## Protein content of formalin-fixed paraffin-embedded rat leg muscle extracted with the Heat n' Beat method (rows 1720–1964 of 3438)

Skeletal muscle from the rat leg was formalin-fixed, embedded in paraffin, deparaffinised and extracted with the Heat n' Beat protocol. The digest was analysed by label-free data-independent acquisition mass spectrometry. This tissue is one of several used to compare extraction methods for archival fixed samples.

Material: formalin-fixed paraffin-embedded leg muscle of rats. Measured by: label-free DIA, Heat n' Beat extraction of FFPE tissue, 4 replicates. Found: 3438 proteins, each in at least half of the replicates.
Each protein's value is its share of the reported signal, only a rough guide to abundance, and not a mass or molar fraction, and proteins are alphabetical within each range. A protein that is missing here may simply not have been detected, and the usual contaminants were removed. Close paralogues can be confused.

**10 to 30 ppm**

| gene name | protein name |
| --- | --- |
| AABR07021465.2 |  |
| Abcb10 | ATP-binding cassette sub-family B member 10, mitochondrial |
| Abcb8 | Mitochondrial potassium channel ATP-binding subunit |
| Abhd11 | sn-1-specific diacylglycerol lipase ABHD11 |
| Abhd14b | Putative protein-lysine deacylase ABHD14B |
| Acad9 | Complex I assembly factor ACAD9, mitochondrial |
| Acss2 | Propionate--CoA ligase |
| Actr10 | Actin related protein 10 |
| Adrm1 | Proteasomal ubiquitin receptor ADRM1 |
| Ago2 | Protein argonaute-2 |
| Akr1b8 |  |
| Ambp | Protein AMBP |
| Anp32e | Acidic leucine-rich nuclear phosphoprotein 32 family member E |
| Anxa7 |  |
| Apool |  |
| Aqp1 | Aquaporin-1 |
| Arl3 | ADP-ribosylation factor-like protein 3 |
| Armc1 | Armadillo repeat-containing protein 1 |
| Arpc1b | Actin-related protein 2/3 complex subunit 1B |
| Arpp19 | cAMP-regulated phosphoprotein 19 |
| Asah1 | Acid ceramidase |
| Atp13a1 | Endoplasmic reticulum transmembrane helix translocase |
| Atp2b1 | Calcium-transporting ATPase |
| Bpnt1 | 3'(2'),5'-bisphosphate nucleotidase 1 |
| Bzw2 | eIF5-mimic protein 1 |
| C4b | Complement C4B |
| C9 | Complement component C9 |
| Cacybp | Calcyclin-binding protein |
| Cad | Multifunctional protein CAD |
| Cars1 | Cysteine--tRNA ligase, cytoplasmic |
| Cav3 | Caveolin-3 |
| Ccdc124 | Coiled-coil domain containing 124 |
| Ccdc43 | Coiled-coil domain-containing protein 43 |
| Ccdc47 | PAT complex subunit CCDC47 |
| Cd1d | Antigen-presenting glycoprotein CD1d |
| Cd47 | Leukocyte surface antigen CD47 |
| Cdv3 | Protein CDV3 homolog |
| Chd4 | Chromodomain-helicase-DNA-binding protein 4 |
| Chp1 | Calcineurin B homologous protein 1 |
| Clybl | Citramalyl-CoA lyase, mitochondrial |
| Cnn2 | Calponin |
| Cnot1 | CCR4-NOT transcription complex subunit 1 |
| Col12a1 |  |
| Col6a5 | Collagen alpha-5(VI) chain |
| Colgalt1 |  |
| Copg1 | Coatomer subunit gamma-1 |
| Csk | Tyrosine-protein kinase CSK |
| Csnk2a1 | Casein kinase II subunit alpha |
| Cstf2 | Cleavage stimulation factor subunit 2 |
| Cstf2t | Cleavage stimulation factor subunit 2, tau variant |
| Ctnna1 | Catenin alpha-1 |
| Cyb5b | Cytochrome b5 type B |
| Cyfip1 | Cytoplasmic FMR1-interacting protein |
| Czib | CXXC motif containing zinc binding protein |
| Dab2 | Disabled homolog 2 |
| Dcaf6 | DDB1- and CUL4-associated factor 6 |
| Dctn1 | Dynactin subunit 1 |
| Dcxr | L-xylulose reductase |
| Ddx39a | ATP-dependent RNA helicase DDX39A |
| Denr | Density-regulated protein |
| Dguok | Deoxyguanosine kinase |
| Dhrs7 |  |
| Dnajc11 |  |
| Dnajc7 | DnaJ homolog subfamily C member 7 |
| Drg1 |  |
| Dusp23 | Dual specificity protein phosphatase 23 |
| Eif3h | Eukaryotic translation initiation factor 3 subunit H |
| Eif4h | Eukaryotic translation initiation factor 4H |
| Eif5b | Eukaryotic translation initiation factor 5B |
| Eln | Elastin |
| Engase |  |
| ENSRNOG00000068816 | Large ribosomal subunit protein mL50 |
| Ermp1 | Endoplasmic reticulum metallopeptidase 1 |
| Fam120a | Family with sequence similarity 120 member A |
| Fam98c | Family with sequence similarity 98, member C |
| Fech | Ferrochelatase |
| Fermt2 | FERM domain containing kindlin 2 |
| Fermt3 | FERM domain containing kindlin 3 |
| Fkbp4 | Peptidyl-prolyl cis-trans isomerase FKBP4 |
| Fn3k | protein-ribulosamine 3-kinase |
| Fyco1 | FYVE and coiled-coil domain-containing protein 1 |
| G6pdx | Glucose-6-phosphate 1-dehydrogenase |
| Galm | Galactose mutarotase |
| Gar1 | H/ACA ribonucleoprotein complex subunit 1 |
| Get4 | Sad1 and UNC84 domain containing 1 |
| Gimap1 |  |
| Gimap4 | GIMAP4 |
| Gnao1 | Guanine nucleotide-binding protein G(o) subunit alpha |
| Golga4 | Golgin subfamily A member 4 |
| Gpx4 | Phospholipid hydroperoxide glutathione peroxidase |
| Gsto2 | Glutathione S-transferase omega-2 |
| Gstz1 | Maleylacetoacetate isomerase |
| Hif1an | Hypoxia inducible factor 1 subunit alpha inhibitor |
| Hook3 | Protein Hook homolog 3 |
| Hsph1 | Heat shock protein 105 kDa |
| Huwe1 | E3 ubiquitin-protein ligase HUWE1 |
| Ilf3 | Interleukin enhancer-binding factor 3 |
| Inppl1 | Phosphatidylinositol 3,4,5-trisphosphate 5-phosphatase 2 |
| Isca2 | Iron-sulfur cluster assembly 2 |
| Itih1 | Inter-alpha-trypsin inhibitor heavy chain H1 |
| Itih5 | Inter-alpha-trypsin inhibitor heavy chain 5 |
| Kng1 | Kininogen-1 |
| Kng2 | Kininogen 2 |
| Lamp1 | Lysosome-associated membrane glycoprotein 1 |
| Larp1 | La ribonucleoprotein 1, translational regulator |
| Lipe | Hormone-sensitive lipase |
| Lsm2 | LSM2 homolog, U6 small nuclear RNA and mRNA degradation associated |
| Lsp1 | Lymphocyte-specific protein 1 |
| Lyn | Tyrosine-protein kinase Lyn |
| Lyrm4 | LYR motif containing 4 |
| Magoh | Protein mago nashi homolog |
| Map1lc3b | Microtubule-associated protein 1 light chain 3 beta |
| Map3k20 | Mitogen-activated protein kinase kinase kinase 20 |
| Mgll | Monoglyceride lipase |
| Mlycd | Malonyl-CoA decarboxylase, mitochondrial |
| Mrpl15 | Large ribosomal subunit protein uL15m |
| Mrpl19 | Large ribosomal subunit protein bL19m |
| Mrpl39 | Large ribosomal subunit protein mL39 |
| Mrpl4 | Large ribosomal subunit protein uL4m |
| Mrpl40 | Large ribosomal subunit protein mL40 |
| Mrpl44 |  |
| Mrpl9 | Large ribosomal subunit protein bL9m |
| Mrps26 | Small ribosomal subunit protein mS26 |
| Mrps28 |  |
| Mrps5 | Small ribosomal subunit protein uS5m |
| Mta2 | Metastasis associated 1 family, member 2 |
| Mtap | S-methyl-5'-thioadenosine phosphorylase |
| Mtarc2 | Mitochondrial amidoxime reducing component 2 |
| Mtx2 | Metaxin 2 |
| Naa50 | N-alpha-acetyltransferase 50 |
| Nans | N-acetylneuraminate-9-phosphate synthase |
| Naxd | ATP-dependent (S)-NAD(P)H-hydrate dehydratase |
| Nenf | Neudesin |
| Nhsl2 | NHS-like 2 |
| Nme1 | Nucleoside diphosphate kinase A |
| Nol3 | Nucleolar protein 3 |
| Nsf | Vesicle-fusing ATPase |
| Ntpcr | Nucleoside-triphosphatase, cancer-related |
| Nucb2 | Nucleobindin-2 |
| Nudcd2 | NudC domain-containing protein 2 |
| Nudt14 | Uridine diphosphate glucose pyrophosphatase NUDT14 |
| Nudt2 | Bis(5'-nucleosyl)-tetraphosphatase [asymmetrical] |
| Nxn | Nucleoredoxin |
| Osbpl1a | Oxysterol-binding protein-related protein 1 |
| Osgep | tRNA N6-adenosine threonylcarbamoyltransferase |
| P4ha1 | Prolyl 4-hydroxylase subunit alpha-1 |
| Pabpc1 | Polyadenylate-binding protein 1 |
| Pcyt2 | Ethanolamine-phosphate cytidylyltransferase |
| Pdcd4 | Programmed cell death protein 4 |
| Pdk2 | [Pyruvate dehydrogenase (acetyl-transferring)] kinase isozyme 2, mitochondrial |
| Pdxk | Pyridoxal kinase |
| Pef1 | Peflin |
| Pfas | Phosphoribosylformylglycinamidine synthase |
| Pfdn6 | Prefoldin subunit 6 |
| Pfkfb2 | 6-phosphofructo-2-kinase/fructose-2,6-bisphosphatase 2 |
| Pgm3 | Phosphoacetylglucosamine mutase |
| Plpbp | Pyridoxal phosphate homeostasis protein |
| Plxnb2 | Plexin-B2 |
| Pmm2 | Phosphomannomutase |
| Pmpca | Mitochondrial-processing peptidase subunit alpha |
| Pon2 | Serum paraoxonase/arylesterase 2 |
| Ppa2 |  |
| Ppic | Peptidyl-prolyl cis-trans isomerase |
| Ppm1f | Protein phosphatase 1F |
| Ppp1r1a | Protein phosphatase 1 regulatory subunit 1A |
| Ppp5c | Serine/threonine-protein phosphatase 5 |
| Praf2 | PRA1 family protein |
| Prkar2b | cAMP-dependent protein kinase type II-beta regulatory subunit |
| Prmt5 | Protein arginine N-methyltransferase 5 |
| Prps1 | Ribose-phosphate pyrophosphokinase 1 |
| Prx | Periaxin |
| Psmg2 |  |
| Ptrhd1 | peptidyl-tRNA hydrolase |
| Puf60 | Poly(U)-binding-splicing factor PUF60 |
| Rab6a |  |
| Rab6b | Ras-related protein Rab-6B |
| Rac2 | small monomeric GTPase |
| Raly | RALY heterogeneous nuclear ribonucleoprotein |
| Rbbp7 | Histone-binding protein RBBP7 |
| Rbm25l1 | RNA binding motif protein 25-like 1 |
| Rbm39 | RNA binding motif protein 39 |
| Rnf123 | E3 ubiquitin-protein ligase RNF123 |
| Rnf7 |  |
| Rpia | Ribose-5-phosphate isomerase |
| Rps6ka3 | Ribosomal protein S6 kinase |
| RSA-14-44 |  |
| RT1-Bb |  |
| RT1-Da |  |
| Rtraf | RNA transcription, translation and transport factor protein |
| Sbds | Ribosome maturation protein SBDS |
| Sec24a | SEC24 homolog A, COPII coat complex component |
| Serpinb1a | Leukocyte elastase inhibitor A |
| Serping1 | Plasma protease C1 inhibitor |
| Sf3a1 | Splicing factor 3A subunit 1 |
| Sfxn3 | Sideroflexin-3 |
| Sirt2 | NAD-dependent protein deacetylase sirtuin-2 |
| Slc12a2 | Solute carrier family 12 member 2 |
| Slc25a20 | Mitochondrial carnitine/acylcarnitine carrier protein |
| Slc27a1 | long-chain-fatty-acid--CoA ligase |
| Slfn5 | Schlafen family member 5 |
| Smtn | Smoothelin |
| Snrpa | U1 small nuclear ribonucleoprotein A |
| Snu13 | NHP2-like protein 1 |
| Snx3 | Sorting nexin-3 |
| Sorbs2 | Sorbin and SH3 domain containing 2 |
| Sord | Sorbitol dehydrogenase |
| Sparc | SPARC |
| Spcs3 | Signal peptidase complex subunit 3 |
| Src | Proto-oncogene tyrosine-protein kinase Src |
| Srpra |  |
| Srrm2 | Serine/arginine repetitive matrix 2 |
| Stk25 | non-specific serine/threonine protein kinase |
| Strn3 | Striatin-3 |
| Supt5h | Transcription elongation factor SPT5 |
| Svil | Supervillin |
| Swap70 | Switching B-cell complex subunit SWAP70 |
| Tbcb | Tubulin-folding cofactor B |
| Timm8b | Mitochondrial import inner membrane translocase subunit Tim8 B |
| Tiprl | TIP41-like protein |
| Tmed4 | Transmembrane p24 trafficking protein 4 |
| Tmx4 | Thioredoxin-related transmembrane protein 4 |
| Tom1l2 | Target of myb1 like 2 membrane trafficking protein |
| Tomm34 | Mitochondrial import receptor subunit TOM34 |
| Trappc5 | Trafficking protein particle complex subunit 5 |
| Tsfm | Elongation factor Ts, mitochondrial |
| Txlnb | Taxilin beta |
| Txndc12 | Thioredoxin domain-containing protein 12 |
| Uba3 | NEDD8-activating enzyme E1 catalytic subunit |
| Uchl5 | Ubiquitin carboxyl-terminal hydrolase |
| Umps |  |
| Upp1 | Uridine phosphorylase |
| Uqcc2 | Ubiquinol-cytochrome-c reductase complex assembly factor 2 |
| Uqcr10 | Complex III subunit 9 |
| Usp10 | Ubiquitin carboxyl-terminal hydrolase 10 |
| Usp9x | ubiquitinyl hydrolase 1 |
| Vps29 | Vacuolar protein sorting-associated protein 29 |
| Vps4b | vesicle-fusing ATPase |
| Vwa5a | von Willebrand factor A domain containing 5A |
| Vwa8 | von Willebrand factor A domain-containing protein 8 |
| Vwf | von Willebrand factor |
| Wdr13 | WD repeat domain 13 |
| Wdr26 | WD repeat-containing protein 26 |
| Wipf1 | WAS/WASL-interacting protein family member 1 |
| Xpo1 | Exportin-1 |
| Xpo7 | Exportin 7 |